ACO1 Uncharacterized protein in Cavia porcellus [H0V1M9]

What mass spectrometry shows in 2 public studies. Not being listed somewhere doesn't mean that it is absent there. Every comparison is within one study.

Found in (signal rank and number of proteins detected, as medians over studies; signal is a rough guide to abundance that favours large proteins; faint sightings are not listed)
- retina | #270 of 6600 (1 study)
- choroid | #300 of 6700 (1 study)
- sclera | #310 of 6100 (1 study)
- cochlea | #300 of 1300 (1 study)